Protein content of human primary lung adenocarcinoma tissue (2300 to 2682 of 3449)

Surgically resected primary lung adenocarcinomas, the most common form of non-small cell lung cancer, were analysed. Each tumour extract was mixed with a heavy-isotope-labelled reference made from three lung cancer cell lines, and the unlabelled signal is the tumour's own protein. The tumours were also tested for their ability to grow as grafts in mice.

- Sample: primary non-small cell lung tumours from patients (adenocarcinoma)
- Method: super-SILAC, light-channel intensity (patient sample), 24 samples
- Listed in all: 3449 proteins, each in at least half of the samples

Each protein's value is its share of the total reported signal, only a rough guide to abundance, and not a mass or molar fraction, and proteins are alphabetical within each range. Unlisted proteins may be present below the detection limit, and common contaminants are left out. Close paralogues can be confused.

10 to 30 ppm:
- AAAS (Aladin) [Q9NRG9]
- ABCB6 (ATP-binding cassette sub-family B member 6) [Q9NP58]
- ABCB7 (Iron-sulfur clusters transporter ABCB7, mitochondrial) [O75027]
- ABCC1 (Multidrug resistance-associated protein 1) [P33527]
- ABCC2 (ATP-binding cassette sub-family C member 2) [Q92887]
- ABCC3 (ATP-binding cassette sub-family C member 3) [O15438]
- ABCF3 (ATP-binding cassette sub-family F member 3) [Q9NUQ8]
- ACAT2 (Acetyl-CoA acetyltransferase, cytosolic) [Q9BWD1]
- ACOT13 (Acyl-coenzyme A thioesterase 13) [Q9NPJ3]
- ACOT7 (Cytosolic acyl coenzyme A thioester hydrolase) [O00154]
- AGO2 (Protein argonaute-2) [Q9UKV8]
- AGT (Angiotensinogen) [P01019]
- ALAD (Delta-aminolevulinic acid dehydratase) [P13716]
- ALDH5A1 (Succinate-semialdehyde dehydrogenase, mitochondrial) [P51649]
- ALOX5 (Polyunsaturated fatty acid 5-lipoxygenase) [P09917]
- AP1M2 (AP-1 complex subunit mu-2) [Q9Y6Q5]
- AQR (RNA helicase aquarius) [O60306]
- ARFGAP2 (ADP-ribosylation factor GTPase-activating protein 2) [Q8N6H7]
- ARFGEF1 (Brefeldin A-inhibited guanine nucleotide-exchange protein 1) [Q9Y6D6]
- ARRB1 (Beta-arrestin-1) [P49407]
- ATG5 (Autophagy protein 5) [Q9H1Y0]
- ATOX1 (Copper transport protein ATOX1) [O00244]
- ATP11A (Phospholipid-transporting ATPase IH) [P98196]
- B3GAT3 (Galactosylgalactosylxylosylprotein 3-beta-glucuronosyltransferase 3) [O94766]
- B4GALT1 (Beta-1,4-galactosyltransferase 1) [P15291]
- BABAM2 (BRISC and BRCA1-A complex member 2) [Q9NXR7]
- BCCIP (BRCA2 and CDKN1A-interacting protein) [Q9P287]
- BCL2L13 (Bcl-2-like protein 13) [Q9BXK5]
- BPHL (Serine hydrolase BPHL) [Q86WA6]
- BRK1 (Protein BRICK1) [Q8WUW1]
- CAB39 (Calcium-binding protein 39) [Q9Y376]
- CAMK2G (Calcium/calmodulin-dependent protein kinase type II subunit gamma) [Q13555]
- CARS1 (Cysteine--tRNA ligase, cytoplasmic) [P49589]
- CASK (Peripheral plasma membrane protein CASK) [O14936]
- CBFB (Core-binding factor subunit beta) [Q13951]
- CCDC124 (Coiled-coil domain-containing protein 124) [Q96CT7]
- CD274 (Programmed cell death 1 ligand 1) [Q9NZQ7]
- CD99 (CD99 antigen) [P14209]
- CDC42SE2 (CDC42 small effector protein 2) [Q9NRR3]
- CDK1 (Cyclin-dependent kinase 1) [P06493]
- CENPV (Centromere protein V) [Q7Z7K6]
- CFL2 (Cofilin-2) [Q9Y281]
- CGN (Cingulin) [Q9P2M7]
- CHMP5 (Charged multivesicular body protein 5) [Q9NZZ3]
- CKMT1A (Creatine kinase U-type, mitochondrial) [P12532]
- CLIC2 (Chloride intracellular channel protein 2) [O15247]
- CLIP1 (CAP-Gly domain-containing linker protein 1) [P30622]
- CLTB (Clathrin light chain B) [P09497]
- CNOT2 (CCR4-NOT transcription complex subunit 2) [Q9NZN8]
- COA3 (Cytochrome c oxidase assembly factor 3 homolog, mitochondrial) [Q9Y2R0]
- CPSF7 (Cleavage and polyadenylation specificity factor subunit 7) [Q8N684]
- CPVL (Probable serine carboxypeptidase CPVL) [Q9H3G5]
- CRABP2 (Cellular retinoic acid-binding protein 2) [P29373]
- CRAT (Carnitine O-acetyltransferase) [P43155]
- CRYAB (Alpha-crystallin B chain) [P02511]
- CTH (Cystathionine gamma-lyase) [P32929]
- CTNNA2 (Catenin alpha-2) [P26232]
- CTSZ (Cathepsin Z) [Q9UBR2]
- CUX1 (Homeobox protein cut-like 1) [P39880]
- DAG1 (Dystroglycan 1) [Q14118]
- DCAF7 (DDB1- and CUL4-associated factor 7) [P61962]
- DDAH1 (N(G),N(G)-dimethylarginine dimethylaminohydrolase 1) [O94760]
- DDI2 (Protein DDI1 homolog 2) [Q5TDH0]
- DDX20 (Probable ATP-dependent RNA helicase DDX20) [Q9UHI6]
- DDX47 (Probable ATP-dependent RNA helicase DDX47) [Q9H0S4]
- DENR (Density-regulated protein) [O43583]
- DFFA (DNA fragmentation factor subunit alpha) [O00273]
- DHX30 (ATP-dependent RNA helicase DHX30) [Q7L2E3]
- DLG1 (Disks large homolog 1) [Q12959]
- DNAJC5 (DnaJ homolog subfamily C member 5) [Q9H3Z4]
- DOCK2 (Dedicator of cytokinesis protein 2) [Q92608]
- DOCK7 (Dedicator of cytokinesis protein 7) [Q96N67]
- DPP4 (Dipeptidyl peptidase 4) [P27487]
- DPY30 (Protein dpy-30 homolog) [Q9C005]
- DR1 (Protein Dr1) [Q01658]
- DUT (Deoxyuridine 5'-triphosphate nucleotidohydrolase, mitochondrial) [P33316]
- EFHD2 (EF-hand domain-containing protein D2) [Q96C19]
- EIF2B1 (Translation initiation factor eIF2B subunit alpha) [Q14232]
- ELAC2 (Zinc phosphodiesterase ELAC protein 2) [Q9BQ52]
- EMC7 (Endoplasmic reticulum membrane protein complex subunit 7) [Q9NPA0]
- EPS8 (Epidermal growth factor receptor kinase substrate 8) [Q12929]
- EPX (Eosinophil peroxidase) [P11678]
- ERLEC1 (Endoplasmic reticulum lectin 1) [Q96DZ1]
- ETHE1 (Persulfide dioxygenase ETHE1, mitochondrial) [O95571]
- EXOC7 (Exocyst complex component 7) [Q9UPT5]
- FAM114A2 (Protein FAM114A2) [Q9NRY5]
- FAM50A (Protein FAM50A) [Q14320]
- FHOD1 (FH1/FH2 domain-containing protein 1) [Q9Y613]
- GAK (Cyclin-G-associated kinase) [O14976]
- GALC (Galactocerebrosidase) [P54803]
- GATAD2B (Transcriptional repressor p66-beta) [Q8WXI9]
- GATD3 (Glutamine amidotransferase-like class 1 domain-containing protein 3, mitochondrial) [P0DPI2]
- GCLC (Glutamate--cysteine ligase catalytic subunit) [P48506]
- GEMIN5 (Gem-associated protein 5) [Q8TEQ6]
- GGCT (Gamma-glutamylcyclotransferase) [O75223]
- GIT1 (ARF GTPase-activating protein GIT1) [Q9Y2X7]
- GIT2 (ARF GTPase-activating protein GIT2) [Q14161]
- GLB1 (Beta-galactosidase) [P16278]
- GLIPR2 (Golgi-associated plant pathogenesis-related protein 1) [Q9H4G4]
- GLRX5 (Glutaredoxin-related protein 5, mitochondrial) [Q86SX6]
- GLYR1 (Cytokine-like nuclear factor N-PAC) [Q49A26]
- GOLIM4 (Golgi integral membrane protein 4) [O00461]
- GOSR1 (Golgi SNAP receptor complex member 1) [O95249]
- GPNMB (Transmembrane glycoprotein NMB) [Q14956]
- GRB2 (Growth factor receptor-bound protein 2) [P62993]
- GSTM1 (Glutathione S-transferase Mu 1) [P09488]
- HERC4 (Probable E3 ubiquitin-protein ligase HERC4) [Q5GLZ8]
- HEXA (Beta-hexosaminidase subunit alpha) [P06865]
- HIP1 (Huntingtin-interacting protein 1) [O00291]
- HMGCL (Hydroxymethylglutaryl-CoA lyase, mitochondrial) [P35914]
- HMGN1 (Non-histone chromosomal protein HMG-14) [P05114]
- HPGD (15-hydroxyprostaglandin dehydrogenase [NAD(+)]) [P15428]
- HS1BP3 (HCLS1-binding protein 3) [Q53T59]
- HSPA13 (Heat shock 70 kDa protein 13) [P48723]
- HSPA14 (Heat shock 70 kDa protein 14) [Q0VDF9]
- HSPBP1 (Hsp70-binding protein 1) [Q9NZL4]
- HTATSF1 (17S U2 SnRNP complex component HTATSF1) [O43719]
- IAH1 (Isoamyl acetate-hydrolyzing esterase 1 homolog) [Q2TAA2]
- IDE (Insulin-degrading enzyme) [P14735]
- IGHD (Immunoglobulin heavy constant delta) [P01880]
- IL4I1 (L-amino-acid oxidase) [Q96RQ9]
- IMPDH1 (Inosine-5'-monophosphate dehydrogenase 1) [P20839]
- INTS3 (Integrator complex subunit 3) [Q68E01]
- ITGB4 (Integrin beta-4) [P16144]
- JPT1 (Jupiter microtubule associated homolog 1) [Q9UK76]
- KCNAB2 (Voltage-gated potassium channel subunit beta-2) [Q13303]
- KDSR (3-ketodihydrosphingosine reductase) [Q06136]
- KIF2A (Kinesin-like protein KIF2A) [O00139]
- KPNA1 (Importin subunit alpha-5) [P52294]
- KYAT3 (Kynurenine--oxoglutarate transaminase 3) [Q6YP21]
- LACTB2 (Endoribonuclease LACTB2) [Q53H82]
- LAD1 (Ladinin-1) [O00515]
- LAMA4 (Laminin subunit alpha-4) [Q16363]
- LAMTOR5 (Ragulator complex protein LAMTOR5) [O43504]
- LAS1L (Ribosomal biogenesis protein LAS1L) [Q9Y4W2]
- LGMN (Legumain) [Q99538]
- LIN7C (Protein lin-7 homolog C) [Q9NUP9]
- LMF2 (Lipase maturation factor 2) [Q9BU23]
- LNPK (Endoplasmic reticulum junction formation protein lunapark) [Q9C0E8]
- LPCAT2 (Lysophosphatidylcholine acyltransferase 2) [Q7L5N7]
- LSS (Lanosterol synthase) [P48449]
- LYPLAL1 (Lysophospholipase-like protein 1) [Q5VWZ2]
- MAP2K3 (Dual specificity mitogen-activated protein kinase kinase 3) [P46734]
- MARCKS (Myristoylated alanine-rich C-kinase substrate) [P29966]
- MET (Hepatocyte growth factor receptor) [P08581]
- METAP2 (Methionine aminopeptidase 2) [P50579]
- MICAL1 ([F-actin]-monooxygenase MICAL1) [Q8TDZ2]
- MPC1 (Mitochondrial pyruvate carrier 1) [Q9Y5U8]
- MPHOSPH10 (U3 small nucleolar ribonucleoprotein protein MPP10) [O00566]
- MRPL23 (Large ribosomal subunit protein uL23m) [Q16540]
- MRPL24 (Large ribosomal subunit protein uL24m) [Q96A35]
- MRPL28 (Large ribosomal subunit protein bL28m) [Q13084]
- MRPL3 (Large ribosomal subunit protein uL3m) [P09001]
- MRPL41 (Large ribosomal subunit protein mL41) [Q8IXM3]
- MRPL53 (Large ribosomal subunit protein mL53) [Q96EL3]
- MRPS17 (Small ribosomal subunit protein uS17m) [Q9Y2R5]
- MRPS27 (Small ribosomal subunit protein mS27) [Q92552]
- MRPS30 (Large ribosomal subunit protein mL65) [Q9NP92]
- MRPS31 (Small ribosomal subunit protein mS31) [Q92665]
- MRPS5 (Small ribosomal subunit protein uS5m) [P82675]
- MTCH1 (Mitochondrial carrier homolog 1) [Q9NZJ7]
- MTOR (Serine/threonine-protein kinase mTOR) [P42345]
- MYO18A (Unconventional myosin-XVIIIa) [Q92614]
- NDRG3 (Protein NDRG3) [Q9UGV2]
- NDUFA6 (NADH dehydrogenase [ubiquinone] 1 alpha subcomplex subunit 6) [P56556]
- NDUFA7 (NADH dehydrogenase [ubiquinone] 1 alpha subcomplex subunit 7) [O95182]
- NDUFB1 (NADH dehydrogenase [ubiquinone] 1 beta subcomplex subunit 1) [O75438]
- NDUFS7 (NADH dehydrogenase [ubiquinone] iron-sulfur protein 7, mitochondrial) [O75251]
- NDUFV3 (NADH dehydrogenase [ubiquinone] flavoprotein 3, mitochondrial) [P56181]
- NECAP2 (Adaptin ear-binding coat-associated protein 2) [Q9NVZ3]
- NEK7 (Serine/threonine-protein kinase Nek7) [Q8TDX7]
- NELFB (Negative elongation factor B) [Q8WX92]
- NHERF1 (Na(+)/H(+) exchange regulatory cofactor NHE-RF1) [O14745]
- NHERF2 (Na(+)/H(+) exchange regulatory cofactor NHE-RF2) [Q15599]
- NIFK (MKI67 FHA domain-interacting nucleolar phosphoprotein) [Q9BYG3]
- NIP7 (60S ribosome subunit biogenesis protein NIP7 homolog) [Q9Y221]
- NIT1 (Deaminated glutathione amidase) [Q86X76]
- NME3 (Nucleoside diphosphate kinase 3) [Q13232]
- NOL11 (Nucleolar protein 11) [Q9H8H0]
- NPC2 (NPC intracellular cholesterol transporter 2) [P61916]
- NPM3 (Nucleoplasmin-3) [O75607]
- NRDC (Nardilysin) [O43847]
- NRP1 (Neuropilin-1) [O14786]
- NT5DC1 (5'-nucleotidase domain-containing protein 1) [Q5TFE4]
- NUBP1 (Cytosolic Fe-S cluster assembly factor NUBP1) [P53384]
- NUDT19 (Acyl-coenzyme A diphosphatase NUDT19) [A8MXV4]
- NUP107 (Nuclear pore complex protein Nup107) [P57740]
- NUP43 (Nucleoporin Nup43) [Q8NFH3]
- NUP58 (Nucleoporin p58/p45) [Q9BVL2]
- NXF1 (Nuclear RNA export factor 1) [Q9UBU9]
- NXN (Nucleoredoxin) [Q6DKJ4]
- OAS1 (2'-5'-oligoadenylate synthase 1) [P00973]
- OS9 (Protein OS-9) [Q13438]
- OXCT1 (Succinyl-CoA:3-ketoacid coenzyme A transferase 1, mitochondrial) [P55809]
- P3H3 (Prolyl 3-hydroxylase 3) [Q8IVL6]
- PAWR (PRKC apoptosis WT1 regulator protein) [Q96IZ0]
- PDCD11 (Protein RRP5 homolog) [Q14690]
- PDCD5 (Programmed cell death protein 5) [O14737]
- PDE12 (2',5'-phosphodiesterase 12) [Q6L8Q7]
- PDHX (Pyruvate dehydrogenase protein X component, mitochondrial) [O00330]
- PDK1 ([Pyruvate dehydrogenase (acetyl-transferring)] kinase isozyme 1, mitochondrial) [Q15118]
- PDLIM4 (PDZ and LIM domain protein 4) [P50479]
- PDPR (Pyruvate dehydrogenase phosphatase regulatory subunit, mitochondrial) [Q8NCN5]
- PECAM1 (Platelet endothelial cell adhesion molecule) [P16284]
- PFDN5 (Prefoldin subunit 5) [Q99471]
- PFDN6 (Prefoldin subunit 6) [O15212]
- PGM3 (Phosphoacetylglucosamine mutase) [O95394]
- PGP (Glycerol-3-phosphate phosphatase) [A6NDG6]
- PHF5A (PHD finger-like domain-containing protein 5A) [Q7RTV0]
- PHPT1 (14 kDa phosphohistidine phosphatase) [Q9NRX4]
- PIGK (GPI-anchor transamidase) [Q92643]
- PIGT (GPI-anchor transamidase component PIGT) [Q969N2]
- PIN4 (Peptidyl-prolyl cis-trans isomerase NIMA-interacting 4) [Q9Y237]
- PLD3 (5'-3' exonuclease PLD3) [Q8IV08]
- PLEK (Pleckstrin) [P08567]
- PLEKHO2 (Pleckstrin homology domain-containing family O member 2) [Q8TD55]
- PLIN2 (Perilipin-2) [Q99541]
- PLPBP (Pyridoxal phosphate homeostasis protein) [O94903]
- POLR2H (DNA-directed RNA polymerases I, II, and III subunit RPABC3) [P52434]
- PPID (Peptidyl-prolyl cis-trans isomerase D) [Q08752]
- PPP1R14B (Protein phosphatase 1 regulatory subunit 14B) [Q96C90]
- PPP5C (Serine/threonine-protein phosphatase 5) [P53041]
- PQBP1 (Polyglutamine-binding protein 1) [O60828]
- PRAF2 (PRA1 family protein 2) [O60831]
- PRPF3 (U4/U6 small nuclear ribonucleoprotein Prp3) [O43395]
- PRRC2A (Protein PRRC2A) [P48634]
- PTPN11 (Tyrosine-protein phosphatase non-receptor type 11) [Q06124]
- PTPN23 (Tyrosine-protein phosphatase non-receptor type 23) [Q9H3S7]
- PTTG1IP (Pituitary tumor-transforming gene 1 protein-interacting protein) [P53801]
- PUM1 (Pumilio homolog 1) [Q14671]
- PWP2 (Periodic tryptophan protein 2 homolog) [Q15269]
- PXN (Paxillin) [P49023]
- PYM1 (Partner of Y14 and mago) [Q9BRP8]
- QDPR (Dihydropteridine reductase) [P09417]
- RAB3C (Ras-related protein Rab-3C) [Q96E17]
- RBM10 (RNA-binding protein 10) [P98175]
- RDH10 (Retinol dehydrogenase 10) [Q8IZV5]
- RDH14 (Retinol dehydrogenase 14) [Q9HBH5]
- RELA (Transcription factor p65) [Q04206]
- RFC2 (Replication factor C subunit 2) [P35250]
- RFC4 (Replication factor C subunit 4) [P35249]
- RFC5 (Replication factor C subunit 5) [P40937]
- RHOC (Rho-related GTP-binding protein RhoC) [P08134]
- RPE (Ribulose-phosphate 3-epimerase) [Q96AT9]
- RPF2 (Ribosome production factor 2 homolog) [Q9H7B2]
- RRM1 (Ribonucleoside-diphosphate reductase large subunit) [P23921]
- RRP9 (U3 small nucleolar RNA-interacting protein 2) [O43818]
- SAFB2 (Scaffold attachment factor B2) [Q14151]
- SAP18 (Histone deacetylase complex subunit SAP18) [O00422]
- SARG (Specifically androgen-regulated gene protein) [Q9BW04]
- SCAMP4 (Secretory carrier-associated membrane protein 4) [Q969E2]
- SCPEP1 (Retinoid-inducible serine carboxypeptidase) [Q9HB40]
- SDF4 (45 kDa calcium-binding protein) [Q9BRK5]
- SEPHS1 (Selenide, water dikinase 1) [P49903]
- SETDB1 (Histone-lysine N-methyltransferase SETDB1) [Q15047]
- SF3B4 (Splicing factor 3B subunit 4) [Q15427]
- SH3BGRL (Adapter SH3BGRL) [O75368]
- SH3GLB2 (Endophilin-B2) [Q9NR46]
- SHTN1 (Shootin-1) [A0MZ66]
- SLC4A7 (Sodium bicarbonate cotransporter 3) [Q9Y6M7]
- SMC4 (Structural maintenance of chromosomes protein 4) [Q9NTJ3]
- SMPDL3B (Acid sphingomyelinase-like phosphodiesterase 3b) [Q92485]
- SNAPIN (SNARE-associated protein Snapin) [O95295]
- SNRPF (Small nuclear ribonucleoprotein F) [P62306]
- SORBS3 (Vinexin) [O60504]
- SRPK1 (SRSF protein kinase 1) [Q96SB4]
- SRSF4 (Serine/arginine-rich splicing factor 4) [Q08170]
- STIM1 (Stromal interaction molecule 1) [Q13586]
- STK39 (STE20/SPS1-related proline-alanine-rich protein kinase) [Q9UEW8]
- STRN3 (Striatin-3) [Q13033]
- STUB1 (E3 ubiquitin-protein ligase CHIP) [Q9UNE7]
- SUMF2 (Inactive C-alpha-formylglycine-generating enzyme 2) [Q8NBJ7]
- SUN1 (SUN domain-containing protein 1) [O94901]
- SVIL (Supervillin) [O95425]
- SYNE1 (Nesprin-1) [Q8NF91]
- SYNGR2 (Synaptogyrin-2) [O43760]
- SYNJ2BP (Synaptojanin-2-binding protein) [P57105]
- TAX1BP3 (Tax1-binding protein 3) [O14907]
- TDRKH (Tudor and KH domain-containing protein) [Q9Y2W6]
- THOC2 (THO complex subunit 2) [Q8NI27]
- TIGAR (Fructose-2,6-bisphosphatase TIGAR) [Q9NQ88]
- TMED1 (Transmembrane emp24 domain-containing protein 1) [Q13445]
- TMEM256 (Transmembrane protein 256) [Q8N2U0]
- TMEM263 (Transmembrane protein 263) [Q8WUH6]
- TMEM70 (Transmembrane protein 70, mitochondrial) [Q9BUB7]
- TMX3 (Protein disulfide-isomerase TMX3) [Q96JJ7]
- TOMM34 (Mitochondrial import receptor subunit TOM34) [Q15785]
- TPBG (Trophoblast glycoprotein) [Q13641]
- TRIO (Triple functional domain protein) [O75962]
- TRIP10 (Cdc42-interacting protein 4) [Q15642]
- TRNT1 (CCA tRNA nucleotidyltransferase 1, mitochondrial) [Q96Q11]
- TTI1 (TELO2-interacting protein 1 homolog) [O43156]
- TXNRD2 (Thioredoxin reductase 2, mitochondrial) [Q9NNW7]
- UAP1 (UDP-N-acetylhexosamine pyrophosphorylase) [Q16222]
- UBE2G2 (Ubiquitin-conjugating enzyme E2 G2) [P60604]
- UBE2V1 (Ubiquitin-conjugating enzyme E2 variant 1) [Q13404]
- UBE4A (Ubiquitin conjugation factor E4 A) [Q14139]
- UBQLN4 (Ubiquilin-4) [Q9NRR5]
- UBXN6 (UBX domain-containing protein 6) [Q9BZV1]
- UTP14A (U3 small nucleolar RNA-associated protein 14 homolog A) [Q9BVJ6]
- VAV2 (Guanine nucleotide exchange factor VAV2) [P52735]
- VBP1 (Prefoldin subunit 3) [P61758]
- VPS16 (Vacuolar protein sorting-associated protein 16 homolog) [Q9H269]
- VPS18 (Vacuolar protein sorting-associated protein 18 homolog) [Q9P253]
- VPS28 (Vacuolar protein sorting-associated protein 28 homolog) [Q9UK41]
- VPS45 (Vacuolar protein sorting-associated protein 45) [Q9NRW7]
- VWA1 (von Willebrand factor A domain-containing protein 1) [Q6PCB0]
- VWF (von Willebrand factor) [P04275]
- WDFY1 (WD repeat and FYVE domain-containing protein 1) [Q8IWB7]
- WDR18 (WD repeat-containing protein 18) [Q9BV38]
- WDR26 (WD repeat-containing protein 26) [Q9H7D7]
- WDR43 (WD repeat-containing protein 43) [Q15061]
- WDR77 (Methylosome protein WDR77) [Q9BQA1]
- YARS2 (Tyrosine--tRNA ligase, mitochondrial) [Q9Y2Z4]
- YBX3 (Y-box-binding protein 3) [P16989]
- YTHDF2 (YTH domain-containing family protein 2) [Q9Y5A9]
- ZFPL1 (Zinc finger protein-like 1) [O95159]
- ZFR (Zinc finger RNA-binding protein) [Q96KR1]
- ZNF185 (Zinc finger protein 185) [O15231]
- ZNF207 (Zinc finger protein 207) [X6R4W8]

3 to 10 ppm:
- ADAM9 (Disintegrin and metalloproteinase domain-containing protein 9) [Q13443]
- AIDA (Axin interactor, dorsalization-associated protein) [Q96BJ3]
- ALDH6A1 (Methylmalonate-semialdehyde/malonate-semialdehyde dehydrogenase [acylating], mitochondrial) [Q02252]
- ARHGAP45 (Rho GTPase-activating protein 45) [Q92619]
- ATP6V1F (V-type proton ATPase subunit F) [Q16864]
- BUD31 (Protein BUD31 homolog) [P41223]
- CLPB (Mitochondrial disaggregase) [Q9H078]
- CLPP (ATP-dependent Clp protease proteolytic subunit, mitochondrial) [Q16740]
- CLPTM1 (Putative lipid scramblase CLPTM1) [O96005]
- CNOT3 (CCR4-NOT transcription complex subunit 3) [O75175]
- COX7C (Cytochrome c oxidase subunit 7C, mitochondrial) [P15954]
- DCAF1 (DDB1- and CUL4-associated factor 1) [Q9Y4B6]
- DNAAF5 (Dynein axonemal assembly factor 5) [Q86Y56]
- DRG2 (Developmentally-regulated GTP-binding protein 2) [P55039]
- DTYMK (Thymidylate kinase) [P23919]
- EEA1 (Early endosome antigen 1) [Q15075]
- EPS15 (Epidermal growth factor receptor substrate 15) [P42566]
- ERMP1 (Endoplasmic reticulum metallopeptidase 1) [Q7Z2K6]
- EVL (Ena/VASP-like protein) [Q9UI08]
- EXOC3 (Exocyst complex component 3) [O60645]
- FKBP2 (Peptidyl-prolyl cis-trans isomerase FKBP2) [P26885]
- FKBP5 (Peptidyl-prolyl cis-trans isomerase FKBP5) [Q13451]
- GAMT (Guanidinoacetate N-methyltransferase) [Q14353]
- GTPBP1 (GTP-binding protein 1) [O00178]
- HRG (Histidine-rich glycoprotein) [P04196]
- IL16 (Pro-interleukin-16) [Q14005]
- IST1 (IST1 homolog) [P53990]
- JPT2 (Jupiter microtubule associated homolog 2) [Q9H910]
- KCMF1 (E3 ubiquitin-protein ligase KCMF1) [Q9P0J7]
- LBP (Lipopolysaccharide-binding protein) [P18428]
- LLGL2 (LLGL scribble cell polarity complex component 2) [Q6P1M3]
- MPV17 (Mitochondrial inner membrane protein Mpv17) [P39210]
- MRPL46 (Large ribosomal subunit protein mL46) [Q9H2W6]
- MRPS9 (Small ribosomal subunit protein uS9m) [P82933]
- MSR1 (Macrophage scavenger receptor types I and II) [P21757]
- MYO1E (Unconventional myosin-Ie) [Q12965]
- NAPRT (Nicotinate phosphoribosyltransferase) [Q6XQN6]
- NOP10 (H/ACA ribonucleoprotein complex subunit 3) [Q9NPE3]
- OGT (UDP-N-acetylglucosamine--peptide N-acetylglucosaminyltransferase 110 kDa subunit) [O15294]
- PDS5B (Sister chromatid cohesion protein PDS5 homolog B) [Q9NTI5]
- PFDN1 (Prefoldin subunit 1) [O60925]
- PGM2L1 (Glucose 1,6-bisphosphate synthase) [Q6PCE3]
- PIR (Pirin) [O00625]
- PON1 (Serum paraoxonase/arylesterase 1) [P27169]
- PPFIBP1 (Liprin-beta-1) [Q86W92]
- RNMT (mRNA cap guanine-N(7) methyltransferase) [O43148]
- SHPK (Sedoheptulokinase) [Q9UHJ6]
- SLC1A4 (Neutral amino acid transporter A) [P43007]
- SMARCE1 (SWI/SNF-related matrix-associated actin-dependent regulator of chromatin subfamily E member 1) [Q969G3]
- SMC2 (Structural maintenance of chromosomes protein 2) [O95347]
- SORBS2 (Sorbin and SH3 domain-containing protein 2) [O94875]
- SPINT1 (Kunitz-type protease inhibitor 1) [O43278]
- SRSF5 (Serine/arginine-rich splicing factor 5) [Q13243]
- THUMPD1 (THUMP domain-containing protein 1) [Q9NXG2]
- TMEM126A (Transmembrane protein 126A) [Q9H061]
- TNPO2 (Transportin-2) [O14787]
- TOR1AIP2 (Torsin-1A-interacting protein 2) [Q8NFQ8]
- TTC1 (Tetratricopeptide repeat protein 1) [Q99614]
- VKORC1L1 (Vitamin K epoxide reductase complex subunit 1-like protein 1) [Q8N0U8]
- WASHC2C/WASHC2A (WASH complex subunit 2C) [Q9Y4E1]
- WASL (Actin nucleation-promoting factor WASL) [O00401]
- YAP1 (Transcriptional coactivator YAP1) [P46937]
- ZNF326 (DBIRD complex subunit ZNF326) [Q5BKZ1]